THOC2 (THO complex 2) in Chlorocebus sabaeus

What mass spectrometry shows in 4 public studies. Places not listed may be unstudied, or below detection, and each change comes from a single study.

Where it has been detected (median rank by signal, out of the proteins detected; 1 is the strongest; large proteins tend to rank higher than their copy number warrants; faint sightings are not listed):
Vero E6 cells — no. 670 of 5100 (2 studies, 630 to 720)
Vero E6 cells (Chlorocebus sabaeus with Severe acute respiratory syndrome coronavirus 2) — no. 720 of 4400 (3 studies, 420 to 1900)
COS-7 cells — no. 1500 of 7900 (1 study)